Title: Plasma metabolites at calving in Holstein cows that develop metritis versus herdmates that stay healthy

Blood plasma was taken within 24 hours after calving from Holstein cows that went on to develop metritis and from herdmates that did not, matched by days in milk. Metritis is a uterine infection in the first days after calving, diagnosed here by fetid, watery, reddish-brown discharge, in which opportunistic bacteria such as Fusobacterium and Porphyromonas overgrow. At calving the disease had not yet been diagnosed. Plasma was profiled by untargeted gas chromatography time-of-flight mass spectrometry.

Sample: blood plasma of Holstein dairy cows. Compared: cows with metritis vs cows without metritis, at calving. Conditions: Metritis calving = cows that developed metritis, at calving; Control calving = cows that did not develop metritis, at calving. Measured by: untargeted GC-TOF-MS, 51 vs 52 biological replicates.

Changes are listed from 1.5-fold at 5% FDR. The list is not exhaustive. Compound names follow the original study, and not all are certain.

Of 259 compounds compared, 3 were higher and 4 lower in “Metritis calving” than in “Control calving”.

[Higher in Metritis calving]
Serotonin: 2x, q=0.004; Ribitol: 2x, q=0.002; 2-Hydroxybutyric acid: 1.6x, q=0.009.

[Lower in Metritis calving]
2-Hydroxyhexanoic acid: 1.8x, q=0.04; Indole-3-propionic acid: 1.8x, q=0.004; Hydrocinnamic acid: 1.7x, q=0.01; Citric acid: 1.6x, q=0.008.

Serotonin and ribitol are twice as high in cows that later develop metritis, and 2-hydroxybutyric acid, often read as a marker of oxidative stress and increased glutathione demand, is also higher. Indole-3-propionic acid, a tryptophan metabolite made by gut bacteria, and citric acid are lower.